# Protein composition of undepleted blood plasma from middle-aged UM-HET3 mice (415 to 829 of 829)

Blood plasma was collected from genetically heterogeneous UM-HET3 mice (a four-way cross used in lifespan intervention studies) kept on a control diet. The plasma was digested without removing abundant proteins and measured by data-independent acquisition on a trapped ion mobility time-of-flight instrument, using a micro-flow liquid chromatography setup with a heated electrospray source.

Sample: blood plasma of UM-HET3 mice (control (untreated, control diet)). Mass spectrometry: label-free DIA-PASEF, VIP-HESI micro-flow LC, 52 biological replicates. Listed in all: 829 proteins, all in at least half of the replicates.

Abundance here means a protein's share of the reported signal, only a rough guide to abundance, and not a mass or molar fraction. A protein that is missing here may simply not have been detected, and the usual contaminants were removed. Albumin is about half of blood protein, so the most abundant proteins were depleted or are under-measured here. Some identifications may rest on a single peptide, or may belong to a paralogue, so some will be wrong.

Ctrb1 (Chymotrypsinogen B): 37 ppm; Serpina11 (Serpin A11): 37 ppm; Minpp1 (Multiple inositol polyphosphate phosphatase 1): 36 ppm; Tgfbi (Transforming growth factor-beta-induced protein ig-h3): 36 ppm; Psma3 (Proteasome subunit alpha type-3): 36 ppm; Myh10 (Myosin-10): 36 ppm, seen in 44 of 52; Klk1b3 (Kallikrein 1-related peptidase b3): 35 ppm; Col1a1 (Collagen alpha-1(I) chain): 35 ppm; Plxdc2 (Plexin domain-containing protein 2): 35 ppm; Pla2g7 (Platelet-activating factor acetylhydrolase): 35 ppm; Znf326 (DBIRD complex subunit ZNF326): 35 ppm, seen in 40 of 52; Ighv1-62-3/Ighv1-72 (Ig heavy chain V region 1-62-3): 34 ppm; Pdgfra (Platelet-derived growth factor receptor alpha): 33 ppm; KV3A1_MOUSE (Ig kappa chain V-III region PC 2880/PC 1229): 33 ppm; Grn (Progranulin): 33 ppm; Lama4 (Laminin subunit alpha-4): 33 ppm, seen in 27 of 52; Metap2 (Methionine aminopeptidase 2): 33 ppm, seen in 47 of 52; Hamp (Hepcidin): 33 ppm, seen in 46 of 52; Plpp4 (Phospholipid phosphatase 4): 33 ppm.
Pf4 (Platelet factor 4): 33 ppm; Nrcam (Neuronal cell adhesion molecule): 32 ppm; Flna (Filamin-A): 32 ppm, seen in 51 of 52; Prdx6 (Peroxiredoxin-6): 32 ppm; Ldhb (L-lactate dehydrogenase B chain): 32 ppm; Hsp90b1 (Endoplasmin): 32 ppm; Ctsz (Cathepsin Z): 32 ppm; Aldoa (Fructose-bisphosphate aldolase A): 32 ppm; Aldob (Fructose-bisphosphate aldolase B): 32 ppm; HVM03_MOUSE (Ig heavy chain V region 36-65): 31 ppm, seen in 51 of 52; Cycs (Cytochrome c, somatic): 31 ppm; Lrrn4 (Leucine-rich repeat neuronal protein 4): 31 ppm; Ldha (L-lactate dehydrogenase A chain): 31 ppm; Bpgm (Bisphosphoglycerate mutase): 31 ppm; Hacl1 (2-hydroxyacyl-CoA lyase 1): 31 ppm, seen in 26 of 52; Mup17 (Major urinary protein 17): 31 ppm, seen in 46 of 52; Ccl8 (C-C motif chemokine 8): 31 ppm; Ptprg (Receptor-type tyrosine-protein phosphatase gamma): 30 ppm; Igf1 (Insulin-like growth factor 1): 30 ppm.
S100a9 (Protein S100-A9): 30 ppm; Anpep (Aminopeptidase N): 30 ppm; Nme2 (Nucleoside diphosphate kinase B): 30 ppm; Cdh1 (Cadherin-1): 30 ppm; Mdh1 (Malate dehydrogenase, cytoplasmic): 29 ppm; Me1 (NADP-dependent malic enzyme): 29 ppm; Gfus (GDP-L-fucose synthase): 29 ppm, seen in 50 of 52; Acp1 (Low molecular weight phosphotyrosine protein phosphatase): 29 ppm, seen in 51 of 52; Speg (Striated muscle-specific serine/threonine-protein kinase): 29 ppm, seen in 50 of 52; Dpp4 (Dipeptidyl peptidase 4): 29 ppm; Vps13c (Intermembrane lipid transfer protein VPS13C): 29 ppm, seen in 28 of 52; Fam136a (Protein FAM136A): 29 ppm, seen in 32 of 52; Psma7 (Proteasome subunit alpha type-7): 29 ppm; Ctsl (Procathepsin L): 29 ppm; Tfpi (Tissue factor pathway inhibitor): 29 ppm; Psmb1 (Proteasome subunit beta type-1): 28 ppm; HVM40_MOUSE (Ig heavy chain V region J539): 28 ppm, seen in 43 of 52; Ighv1-61 (Ig heavy chain V region 3): 28 ppm, seen in 49 of 52; HVM41_MOUSE (Ig heavy chain V region UPC10): 28 ppm, seen in 45 of 52.
Thbs1 (Thrombospondin-1): 28 ppm; Selenot (Thioredoxin reductase-like selenoprotein T): 28 ppm, seen in 37 of 52; Camp (Cathelicidin antimicrobial peptide): 28 ppm; Iglc2 (Ig lambda-2 chain C region): 28 ppm; Fgl1 (Fibrinogen-like protein 1): 28 ppm; Bckdk (Branched-chain alpha-ketoacid dehydrogenase kinase): 27 ppm, seen in 36 of 52; Lmod1 (Leiomodin-1): 27 ppm, seen in 30 of 52; Glo1 (Lactoylglutathione lyase): 27 ppm; Itch (E3 ubiquitin-protein ligase Itchy): 27 ppm, seen in 43 of 52; Adam10 (Disintegrin and metalloproteinase domain-containing protein 10): 27 ppm, seen in 31 of 52; Selenbp2 (Selenium-binding protein 2): 27 ppm; Plod1 (Procollagen-lysine,2-oxoglutarate 5-dioxygenase 1): 27 ppm; Psmb4 (Proteasome subunit beta type-4): 27 ppm; Apoa5 (Apolipoprotein A-V): 26 ppm; Pebp1 (Phosphatidylethanolamine-binding protein 1): 26 ppm; Clec11a (C-type lectin domain family 11 member A): 26 ppm; F11 (Coagulation factor XI): 26 ppm; Psmb3 (Proteasome subunit beta type-3): 26 ppm; HVM15_MOUSE (Ig heavy chain V region BCL1): 25 ppm, seen in 46 of 52.
Lrrk2 (Leucine-rich repeat serine/threonine-protein kinase 2): 25 ppm, seen in 51 of 52; Mmp19 (Matrix metalloproteinase-19): 25 ppm; Cat (Catalase): 25 ppm; Pm20d1 (N-fatty-acyl-amino acid synthase/hydrolase PM20D1): 25 ppm; Mstn (Growth/differentiation factor 8): 25 ppm; Crisp1 (Cysteine-rich secretory protein 1): 25 ppm, seen in 42 of 52; Fabp3 (Fatty acid-binding protein, heart): 25 ppm, seen in 50 of 52; KV3A2_MOUSE (Ig kappa chain V-III region PC 7132): 25 ppm; Ephx2 (Bifunctional epoxide hydrolase 2): 25 ppm, seen in 51 of 52; Gda (Guanine deaminase): 24 ppm; Myg1 (MYG1 exonuclease): 24 ppm, seen in 38 of 52; Ly6e (Lymphocyte antigen 6E): 24 ppm; Isg15 (Ubiquitin-like protein ISG15): 24 ppm, seen in 50 of 52; HVM61_MOUSE (Ig heavy chain V region 1B43): 24 ppm, seen in 30 of 52; Adgrf5 (Adhesion G protein-coupled receptor F5): 24 ppm; Cst3 (Cystatin-C): 24 ppm; Tmem33 (Transmembrane protein 33): 24 ppm, seen in 32 of 52; Pepd (Xaa-Pro dipeptidase): 24 ppm; Fam20c (Extracellular serine/threonine protein kinase FAM20C): 24 ppm.
Enpp2 (Autotaxin): 24 ppm; Glycam1 (Glycosylation-dependent cell adhesion molecule 1): 23 ppm, seen in 50 of 52; Lpl (Lipoprotein lipase): 23 ppm; Cd93 (Complement component C1q receptor): 22 ppm; Man2a1 (Alpha-mannosidase 2): 22 ppm; Il1r2 (Interleukin-1 receptor type 2): 22 ppm, seen in 50 of 52; Sptb (Spectrin beta chain, erythrocytic): 22 ppm, seen in 30 of 52; Mmp2 (72 kDa type IV collagenase): 22 ppm; Angptl6 (Angiopoietin-related protein 6): 22 ppm; Ighv1-84 (Immunoglobulin heavy variable 1-84): 22 ppm; Cyp2c37 (Cytochrome P450 2C37): 22 ppm, seen in 40 of 52; Tnc (Tenascin): 22 ppm; Eno2 (Gamma-enolase): 22 ppm, seen in 37 of 52; Chia (Acidic mammalian chitinase): 21 ppm; Ext2 (Exostosin-2): 21 ppm; Sod1 (Superoxide dismutase [Cu-Zn]): 21 ppm; Ctsa (Lysosomal protective protein): 21 ppm; Creg1 (Protein CREG1): 21 ppm; Abcb5 (ATP-binding cassette sub-family B member 5): 21 ppm, seen in 46 of 52.
Cyrib (CYFIP-related Rac1 interactor B): 21 ppm, seen in 31 of 52; Hexb (Beta-hexosaminidase subunit beta): 21 ppm; Ckm (Creatine kinase M-type): 21 ppm; Col3a1 (Collagen alpha-1(III) chain): 20 ppm; Adh1 (Alcohol dehydrogenase 1): 20 ppm; S100a4 (Protein S100-A4): 20 ppm; Psmb7 (Proteasome subunit beta type-7): 20 ppm; Gsr (Glutathione reductase, mitochondrial): 20 ppm; Aldh1a1 (Aldehyde dehydrogenase 1A1): 20 ppm; Fap (Prolyl endopeptidase FAP): 19 ppm; Mif (Macrophage migration inhibitory factor): 19 ppm; Slc34a2 (Sodium-dependent phosphate transport protein 2B): 19 ppm; Mup20 (Major urinary protein 20): 19 ppm, seen in 48 of 52; B4galnt1 (Beta-1,4 N-acetylgalactosaminyltransferase 1): 19 ppm; Hyal1 (Hyaluronidase-1): 19 ppm; Ctss (Cathepsin S): 19 ppm; Nrp1 (Neuropilin-1): 19 ppm; Pygm (Glycogen phosphorylase, muscle form): 19 ppm, seen in 46 of 52; Chga (Chromogranin-A): 19 ppm.
Itm2b (Integral membrane protein 2B): 19 ppm; KV5AI_MOUSE (Ig kappa chain V-V region EPC 109): 19 ppm; Ezr (Ezrin): 19 ppm; Slc5a2 (Sodium/glucose cotransporter 2): 19 ppm, seen in 42 of 52; Psmb8 (Proteasome subunit beta type-8): 19 ppm; Tuba1b (Tubulin alpha-1B chain): 19 ppm; Itgb1 (Integrin beta-1): 18 ppm; Eef1a1 (Elongation factor 1-alpha 1): 18 ppm; Ctsd (Cathepsin D): 18 ppm; Eno1 (Alpha-enolase): 18 ppm; Adamts13 (A disintegrin and metalloproteinase with thrombospondin motifs 13): 18 ppm; Ganab (Neutral alpha-glucosidase AB): 17 ppm; Dnpep (Aspartyl aminopeptidase): 17 ppm; Pgam2 (Phosphoglycerate mutase 2): 17 ppm; Reg3g (Regenerating islet-derived protein 3-gamma): 17 ppm, seen in 42 of 52; Pgk1 (Phosphoglycerate kinase 1): 17 ppm; Ywhaz (14-3-3 protein zeta/delta): 17 ppm; Dpep1 (Dipeptidase 1): 17 ppm; Gstm7 (Glutathione S-transferase Mu 7): 17 ppm, seen in 40 of 52.
Vasn (Vasorin): 17 ppm; Gstm1 (Glutathione S-transferase Mu 1): 17 ppm; Asl (Argininosuccinate lyase): 17 ppm; Efemp2 (EGF-containing fibulin-like extracellular matrix protein 2): 16 ppm; Rnase4 (Ribonuclease 4): 16 ppm; Klk1 (Kallikrein-1): 16 ppm; Amfr (E3 ubiquitin-protein ligase AMFR): 16 ppm; Ush2A (Usherin): 16 ppm, seen in 48 of 52; Man2b2 (Epididymis-specific alpha-mannosidase): 16 ppm; Eif4a1 (Eukaryotic initiation factor 4A-I): 16 ppm, seen in 40 of 52; Pkhd1l1 (Fibrocystin-L): 16 ppm; Bpifa2 (BPI fold-containing family A member 2): 15 ppm; Pon3 (Serum paraoxonase/lactonase 3): 15 ppm; Ltf (Lactotransferrin): 15 ppm; Plxnb2 (Plexin-B2): 15 ppm; Dbi (Acyl-CoA-binding protein): 15 ppm, seen in 49 of 52; Vat1 (Synaptic vesicle membrane protein VAT-1 homolog): 15 ppm; Psmb10 (Proteasome subunit beta type-10): 15 ppm; Tuba1a (Tubulin alpha-1A chain): 15 ppm, seen in 50 of 52.
Enpp5 (Ectonucleotide pyrophosphatase/phosphodiesterase family member 5): 15 ppm, seen in 33 of 52; Fh (Fumarate hydratase, mitochondrial): 15 ppm, seen in 51 of 52; Arpc4 (Actin-related protein 2/3 complex subunit 4): 15 ppm; Etfa (Electron transfer flavoprotein subunit alpha, mitochondrial): 15 ppm, seen in 47 of 52; KV5A5_MOUSE (Ig kappa chain V-V region T1): 15 ppm; Srgn (Serglycin): 15 ppm, seen in 40 of 52; Ext1 (Exostosin-1): 14 ppm; Ighv3-6 (Ig heavy chain V region 3-6): 14 ppm; Spint1 (Kunitz-type protease inhibitor 1): 14 ppm; Tenm4 (Teneurin-4): 14 ppm, seen in 50 of 52; Mertk (Tyrosine-protein kinase Mer): 14 ppm; HVM34_MOUSE (Ig heavy chain V region AMPC1): 14 ppm, seen in 43 of 52; Calm1/Calm2/Calm3/… (Calmodulin-1): 14 ppm, seen in 51 of 52; Hint1 (Adenosine 5'-monophosphoramidase HINT1): 14 ppm; Pnp (Purine nucleoside phosphorylase): 14 ppm; Lect2 (Leukocyte cell-derived chemotaxin-2): 14 ppm, seen in 51 of 52; ENV1_MOUSE (MLV-related proviral Env polyprotein): 14 ppm; Prdx1 (Peroxiredoxin-1): 14 ppm; Ahcyl2 (Putative adenosylhomocysteinase 3): 14 ppm, seen in 44 of 52.
Vcp (Transitional endoplasmic reticulum ATPase): 14 ppm; Dkk3 (Dickkopf-related protein 3): 14 ppm; Islr (Immunoglobulin superfamily containing leucine-rich repeat protein): 13 ppm, seen in 51 of 52; Mrc1 (Macrophage mannose receptor 1): 13 ppm; Hspa4 (Heat shock 70 kDa protein 4): 13 ppm; Gstp1 (Glutathione S-transferase P 1): 13 ppm, seen in 48 of 52; Arhgdia (Rho GDP-dissociation inhibitor 1): 13 ppm, seen in 49 of 52; Hgd (Homogentisate 1,2-dioxygenase): 13 ppm, seen in 49 of 52; Enpep (Glutamyl aminopeptidase): 13 ppm; Vnn1 (Pantetheinase): 12 ppm, seen in 35 of 52; Hspg2 (Basement membrane-specific heparan sulfate proteoglycan core protein): 12 ppm; IGHE (Immunoglobulin heavy constant epsilon): 12 ppm; Eif5a (Eukaryotic translation initiation factor 5A-1): 12 ppm; Sord (Sorbitol dehydrogenase): 12 ppm; Rac3/Rac1/Rac2 (Ras-related C3 botulinum toxin substrate 3): 12 ppm, seen in 48 of 52; Got1 (Aspartate aminotransferase, cytoplasmic): 12 ppm; Ache (Acetylcholinesterase): 12 ppm, seen in 45 of 52; Obp1a (Odorant-binding protein 1a): 12 ppm, seen in 49 of 52; Mcam (Cell surface glycoprotein MUC18): 12 ppm.
Adsl (Adenylosuccinate lyase): 12 ppm; Ctbs (Di-N-acetylchitobiase): 12 ppm; Il6st (Interleukin-6 receptor subunit beta): 12 ppm; Bhmt (Betaine--homocysteine S-methyltransferase 1): 12 ppm; Hsp90ab1 (Heat shock protein HSP 90-beta): 12 ppm; Ca3 (Carbonic anhydrase 3): 12 ppm, seen in 51 of 52; Clec4f (C-type lectin domain family 4 member F): 11 ppm; Lcn2 (Neutrophil gelatinase-associated lipocalin): 11 ppm, seen in 50 of 52; Hpd (4-hydroxyphenylpyruvate dioxygenase): 11 ppm, seen in 33 of 52; Slc29a1 (Equilibrative nucleoside transporter 1): 11 ppm, seen in 33 of 52; LV2A_MOUSE (Immunoglobulin lambda variable 2): 11 ppm, seen in 42 of 52; Serpinb1a (Leukocyte elastase inhibitor A): 11 ppm; Creb3l3 (Cyclic AMP-responsive element-binding protein 3-like protein 3): 11 ppm; Olfm3 (Noelin-3): 11 ppm, seen in 50 of 52; Cfl1 (Cofilin-1): 11 ppm, seen in 51 of 52; Prelid1 (PRELI domain-containing protein 1, mitochondrial): 11 ppm, seen in 46 of 52; C1rl (Complement C1r subcomponent-like protein): 11 ppm; Met (Hepatocyte growth factor receptor): 11 ppm; Treml1 (Trem-like transcript 1 protein): 11 ppm, seen in 48 of 52.
Tubb1 (Tubulin beta-1 chain): 11 ppm, seen in 48 of 52; Tkt (Transketolase): 11 ppm; Ift70a2/Ift70a1/Ift70b (Intraflagellar transport protein 70A2): 11 ppm, seen in 50 of 52; Mgat5 (Alpha-1,6-mannosylglycoprotein 6-beta-N-acetylglucosaminyltransferase A): 11 ppm; Procr (Endothelial protein C receptor): 11 ppm, seen in 33 of 52; Mpo (Myeloperoxidase): 11 ppm; Cdh17 (Cadherin-17): 11 ppm; Igfbp2 (Insulin-like growth factor-binding protein 2): 11 ppm; Tpi1 (Triosephosphate isomerase): 10 ppm; Cd14 (Monocyte differentiation antigen CD14): 10 ppm; Reln (Reelin): 10 ppm; Itgam (Integrin alpha-M): 10 ppm, seen in 50 of 52; Pcolce (Procollagen C-endopeptidase enhancer 1): 10 ppm; Comp (Cartilage oligomeric matrix protein): 10 ppm; Col1a2 (Collagen alpha-2(I) chain): 10 ppm; Actr3 (Actin-related protein 3): 9.9 ppm, seen in 49 of 52; Gnmt (Glycine N-methyltransferase): 9.9 ppm, seen in 48 of 52; Pigh (Phosphatidylinositol N-acetylglucosaminyltransferase subunit H): 9.8 ppm, seen in 45 of 52; Clca3a1 (Calcium-activated chloride channel regulator 3A-1): 9.7 ppm, seen in 51 of 52.
Col12a1 (Collagen alpha-1(XII) chain): 9.6 ppm; Obp2a (Odorant-binding protein 2a): 9.4 ppm, seen in 35 of 52; Cdh13 (Cadherin-13): 9.3 ppm; Capn2 (Calpain-2 catalytic subunit): 9.3 ppm, seen in 48 of 52; Lama2 (Laminin subunit alpha-2): 9.3 ppm, seen in 29 of 52; Ceacam1 (Cell adhesion molecule CEACAM1): 9.2 ppm; Psmb5 (Proteasome subunit beta type-5): 9.2 ppm; Klk1b5 (Kallikrein 1-related peptidase b5): 9.2 ppm, seen in 49 of 52; Aspn (Asporin): 9.1 ppm; Ptx3 (Pentraxin-related protein PTX3): 9 ppm, seen in 46 of 52; Eml6 (Echinoderm microtubule-associated protein-like 6): 9 ppm, seen in 33 of 52; Dspp (Dentin sialophosphoprotein): 9 ppm; HVM63_MOUSE (Ig heavy chain Mem5): 9 ppm, seen in 37 of 52; Gm2a (Ganglioside GM2 activator): 9 ppm; Gsto1 (Glutathione S-transferase omega-1): 8.9 ppm, seen in 51 of 52; Ppm1a (Protein phosphatase 1A): 8.9 ppm, seen in 42 of 52; Msln (Mesothelin): 8.9 ppm; Kap (Kidney androgen-regulated protein): 8.8 ppm, seen in 39 of 52; Ang (Angiogenin): 8.8 ppm, seen in 45 of 52.
Capn1 (Calpain-1 catalytic subunit): 8.8 ppm; Sipa1l3 (Signal-induced proliferation-associated 1-like protein 3): 8.8 ppm, seen in 41 of 52; Gkn1 (Gastrokine-1): 8.7 ppm, seen in 41 of 52; Pecam1 (Platelet endothelial cell adhesion molecule): 8.7 ppm; Rab10 (Ras-related protein Rab-10): 8.5 ppm, seen in 51 of 52; Taldo1 (Transaldolase): 8.5 ppm, seen in 51 of 52; Bhmt2 (S-methylmethionine--homocysteine S-methyltransferase BHMT2): 8.4 ppm, seen in 26 of 52; Tubb4b (Tubulin beta-4B chain): 8.4 ppm; Pcdh12 (Protocadherin-12): 8.4 ppm; Dnaja3 (DnaJ homolog subfamily A member 3, mitochondrial): 8.3 ppm, seen in 28 of 52; Trappc2l (Trafficking protein particle complex subunit 2-like protein): 8.3 ppm, seen in 48 of 52; Extl1 (Exostosin-like 1): 8.3 ppm; Lgals3bp (Galectin-3-binding protein): 8.3 ppm; Ighv2-4 (Immunoglobulin heavy variable 2-4): 8.3 ppm, seen in 41 of 52; Notch3 (Neurogenic locus notch homolog protein 3): 8.1 ppm; Psmb9 (Proteasome subunit beta type-9): 7.8 ppm, seen in 49 of 52; Cd248 (Endosialin): 7.7 ppm, seen in 46 of 52; Ogn (Mimecan): 7.7 ppm, seen in 51 of 52; Ptprf (Receptor-type tyrosine-protein phosphatase F): 7.7 ppm.
Pygb (Glycogen phosphorylase, brain form): 7.6 ppm, seen in 50 of 52; Arpc5 (Actin-related protein 2/3 complex subunit 5): 7.6 ppm, seen in 27 of 52; Chi3l1 (Chitinase-3-like protein 1): 7.4 ppm, seen in 42 of 52; Eef2 (Elongation factor 2): 7.4 ppm, seen in 51 of 52; Gclc (Glutamate--cysteine ligase catalytic subunit): 7.1 ppm; Col11a2 (Collagen alpha-2(XI) chain): 7 ppm, seen in 48 of 52; Slc4a1 (Band 3 anion transport protein): 7 ppm; Abracl (Costars family protein ABRACL): 6.9 ppm, seen in 41 of 52; Acat2 (Acetyl-CoA acetyltransferase, cytosolic): 6.9 ppm; Fabp1 (Fatty acid-binding protein, liver): 6.9 ppm, seen in 37 of 52; Uba1 (Ubiquitin-like modifier-activating enzyme 1): 6.8 ppm, seen in 51 of 52; Fth1 (Ferritin heavy chain): 6.8 ppm, seen in 40 of 52; Cyb5a (Cytochrome b5): 6.8 ppm; Rap1b (Ras-related protein Rap-1b): 6.8 ppm, seen in 50 of 52; Pgd (6-phosphogluconate dehydrogenase, decarboxylating): 6.7 ppm; Pnliprp1 (Inactive pancreatic lipase-related protein 1): 6.6 ppm, seen in 48 of 52; Igf2 (Insulin-like growth factor 2): 6.6 ppm, seen in 51 of 52; Cd55 (Complement decay-accelerating factor, GPI-anchored): 6.5 ppm; KV2A3_MOUSE (Ig kappa chain V-II region MOPC 511): 6.4 ppm, seen in 41 of 52.
Antxr1 (Anthrax toxin receptor 1): 6.3 ppm; Lepr (Leptin receptor): 6.2 ppm, seen in 50 of 52; Actr2 (Actin-related protein 2): 6.2 ppm, seen in 26 of 52; Ccdc126 (Coiled-coil domain-containing protein 126): 6.1 ppm, seen in 51 of 52; Pmel (Melanocyte protein PMEL): 6.1 ppm, seen in 46 of 52; IGHD_MOUSE (Ig delta chain C region secreted form): 6.1 ppm, seen in 47 of 52; Zg16 (Zymogen granule membrane protein 16): 6.1 ppm, seen in 42 of 52; Pcbp1 (Poly(rC)-binding protein 1): 6 ppm, seen in 47 of 52; Nsun4 (5-cytosine rRNA methyltransferase NSUN4): 5.8 ppm; Coro1a (Coronin-1A): 5.7 ppm, seen in 49 of 52; Wdr1 (WD repeat-containing protein 1): 5.7 ppm, seen in 39 of 52; Ctsc (Dipeptidyl peptidase 1): 5.6 ppm, seen in 47 of 52; Cela3b (Chymotrypsin-like elastase family member 3B): 5.6 ppm, seen in 46 of 52; Arg1 (Arginase-1): 5.5 ppm, seen in 46 of 52; Timp3 (Metalloproteinase inhibitor 3): 5.4 ppm, seen in 44 of 52; Alad (Delta-aminolevulinic acid dehydratase): 5.4 ppm, seen in 46 of 52; Hsp90aa1 (Heat shock protein HSP 90-alpha): 5.3 ppm, seen in 46 of 52; Serpine2 (Glia-derived nexin): 5.3 ppm, seen in 40 of 52; Leg1 (Protein LEG1 homolog): 5.2 ppm, seen in 43 of 52.
Ugp2 (UTP--glucose-1-phosphate uridylyltransferase): 5.2 ppm, seen in 47 of 52; Neo1 (Neogenin): 5.1 ppm; Col18a1 (Collagen alpha-1(XVIII) chain): 5.1 ppm, seen in 44 of 52; Atrn (Attractin): 5.1 ppm; HVM58_MOUSE (Ig heavy chain V region 5-76): 5 ppm, seen in 29 of 52; Glud1 (Glutamate dehydrogenase 1, mitochondrial): 5 ppm, seen in 35 of 52; Galc (Galactocerebrosidase): 4.9 ppm, seen in 31 of 52; Papln (Papilin): 4.9 ppm, seen in 47 of 52; Gpt (Alanine aminotransferase 1): 4.8 ppm, seen in 46 of 52; Esd (S-formylglutathione hydrolase): 4.8 ppm, seen in 45 of 52; Fermt3 (Fermitin family homolog 3): 4.8 ppm, seen in 50 of 52; G3bp1 (Ras GTPase-activating protein-binding protein 1): 4.7 ppm, seen in 29 of 52; Psme1 (Proteasome activator complex subunit 1): 4.7 ppm, seen in 51 of 52; Ass1 (Argininosuccinate synthase): 4.7 ppm, seen in 36 of 52; Tln1 (Talin-1): 4.7 ppm; Isoc1 (Isochorismatase domain-containing protein 1): 4.6 ppm; Ywhae (14-3-3 protein epsilon): 4.6 ppm, seen in 50 of 52; Clca1 (Calcium-activated chloride channel regulator 1): 4.5 ppm, seen in 37 of 52; Ywhag (14-3-3 protein gamma): 4.4 ppm, seen in 45 of 52.
Pdxk (Pyridoxal kinase): 4.4 ppm, seen in 51 of 52; HVM39_MOUSE (Ig heavy chain V region X24): 4.3 ppm, seen in 37 of 52; Entpd5 (Ectonucleoside triphosphate diphosphohydrolase 5): 4.3 ppm, seen in 47 of 52; Gpx5 (Epididymal secretory glutathione peroxidase): 4.3 ppm, seen in 31 of 52; Itga2 (Integrin alpha-2): 4.2 ppm, seen in 40 of 52; Hyou1 (Hypoxia up-regulated protein 1): 4.2 ppm, seen in 47 of 52; S100a8 (Protein S100-A8): 4.1 ppm, seen in 39 of 52; Gnptg (N-acetylglucosamine-1-phosphotransferase subunit gamma): 4 ppm, seen in 46 of 52; Pnlip (Pancreatic triacylglycerol lipase): 4 ppm, seen in 45 of 52; Exosc10 (Exosome complex component 10): 3.8 ppm, seen in 47 of 52; Ren2 (Renin-2): 3.7 ppm, seen in 42 of 52; Fbxo46 (F-box only protein 46): 3.7 ppm, seen in 49 of 52; Tpt1 (Translationally-controlled tumor protein): 3.6 ppm, seen in 29 of 52; Mthfd1 (C-1-tetrahydrofolate synthase, cytoplasmic): 3.6 ppm, seen in 30 of 52; Pygl (Glycogen phosphorylase, liver form): 3.5 ppm, seen in 46 of 52; Cd177 (CD177 antigen): 3.4 ppm, seen in 29 of 52; HVM01_MOUSE (Ig heavy chain V region MPC 11): 3.3 ppm, seen in 40 of 52; Arhgdib (Rho GDP-dissociation inhibitor 2): 3.3 ppm, seen in 45 of 52; Acly (ATP-citrate synthase): 3.2 ppm, seen in 30 of 52.
Afp (Alpha-fetoprotein): 3.2 ppm, seen in 51 of 52; Uroc1 (Urocanate hydratase): 3.2 ppm, seen in 39 of 52; Vrk3 (Serine/threonine-protein kinase VRK3): 3.1 ppm, seen in 26 of 52; Hebp1 (Heme-binding protein 1): 3.1 ppm, seen in 40 of 52; Myh4 (Myosin-4): 3.1 ppm, seen in 44 of 52; Cpa1 (Carboxypeptidase A1): 3 ppm, seen in 29 of 52; Tkfc (Triokinase/FMN cyclase): 3 ppm, seen in 48 of 52; Naprt (Nicotinate phosphoribosyltransferase): 2.9 ppm, seen in 26 of 52; Fbp1 (Fructose-1,6-bisphosphatase 1): 2.9 ppm, seen in 47 of 52; Dpyd (Dihydropyrimidine dehydrogenase [NADP(+)]): 2.8 ppm, seen in 30 of 52; Cap1 (Adenylyl cyclase-associated protein 1): 2.8 ppm, seen in 41 of 52; Arf3/Arf1/Arf2 (ADP-ribosylation factor 3): 2.7 ppm, seen in 26 of 52; Tpm4 (Tropomyosin alpha-4 chain): 2.6 ppm, seen in 48 of 52; Tg (Thyroglobulin): 2.6 ppm, seen in 31 of 52; Lep (Leptin): 2.6 ppm, seen in 35 of 52; Klk1b26 (Kallikrein 1-related peptidase b26): 2.6 ppm, seen in 29 of 52; Pcyox1l (Prenylcysteine oxidase 1-like): 2.5 ppm, seen in 26 of 52; Alox12 (Polyunsaturated fatty acid lipoxygenase ALOX12): 2.5 ppm, seen in 28 of 52; Usp5 (Ubiquitin carboxyl-terminal hydrolase 5): 2.5 ppm, seen in 39 of 52.
Fabp4 (Fatty acid-binding protein, adipocyte): 2.4 ppm, seen in 28 of 52; KV3AH_MOUSE (Ig kappa chain V-III region PC 7769): 2.4 ppm, seen in 26 of 52; Btk (Tyrosine-protein kinase BTK): 2.4 ppm; Aldh1l1 (Cytosolic 10-formyltetrahydrofolate dehydrogenase): 2.4 ppm, seen in 39 of 52; Stap1 (Signal-transducing adaptor protein 1): 2.3 ppm, seen in 46 of 52; Fasn (Fatty acid synthase): 2.3 ppm, seen in 50 of 52; Grhpr (Glyoxylate reductase/hydroxypyruvate reductase): 2.3 ppm, seen in 32 of 52; Adh5 (Alcohol dehydrogenase class-3): 2.2 ppm, seen in 33 of 52; Adk (Adenosine kinase): 2 ppm, seen in 28 of 52; Mmrn2 (Multimerin-2): 2 ppm, seen in 46 of 52; Adamtsl2 (ADAMTS-like protein 2): 2 ppm, seen in 44 of 52; Gsta3 (Glutathione S-transferase A3): 2 ppm, seen in 42 of 52; Rgn (Regucalcin): 1.9 ppm, seen in 43 of 52; Ptpa (Serine/threonine-protein phosphatase 2A activator): 1.9 ppm, seen in 38 of 52; Kpnb1 (Importin subunit beta-1): 1.8 ppm, seen in 46 of 52; Prmt2 (Protein arginine N-methyltransferase 2): 1.8 ppm, seen in 48 of 52; Arpc1b (Actin-related protein 2/3 complex subunit 1B): 1.8 ppm, seen in 38 of 52; Eif5 (Eukaryotic translation initiation factor 5): 1.7 ppm, seen in 32 of 52; Rcan2 (Calcipressin-2): 1.7 ppm.
Actn4 (Alpha-actinin-4): 1.6 ppm, seen in 33 of 52; Plek (Pleckstrin): 1.5 ppm, seen in 29 of 52; Ywhaq (14-3-3 protein theta): 1.4 ppm, seen in 32 of 52; Ppp2r1a (Serine/threonine-protein phosphatase 2A 65 kDa regulatory subunit A alpha isoform): 1.4 ppm, seen in 37 of 52; Spink1 (Serine protease inhibitor Kazal-type 1): 1.4 ppm, seen in 33 of 52; Sema3f (Semaphorin-3F): 1.4 ppm, seen in 35 of 52; Golm1 (Golgi membrane protein 1): 1.3 ppm, seen in 32 of 52; Hagh (Hydroxyacylglutathione hydrolase, mitochondrial): 1.3 ppm, seen in 38 of 52; H4c1 (Histone H4): 0.98 ppm, seen in 27 of 52; Psmc4 (26S proteasome regulatory subunit 6B): 0.85 ppm, seen in 26 of 52; Col28a1 (Collagen alpha-1(XXVIII) chain): 0.8 ppm, seen in 39 of 52; Calr (Calreticulin): 0.68 ppm, seen in 32 of 52; Rad23a (UV excision repair protein RAD23 homolog A): 0.61 ppm, seen in 27 of 52; Mdh2 (Malate dehydrogenase, mitochondrial): 0.52 ppm, seen in 32 of 52; Pelo (Protein pelota homolog): 0.49 ppm, seen in 30 of 52; Drg1 (Developmentally-regulated GTP-binding protein 1): 0.15 ppm, seen in 26 of 52.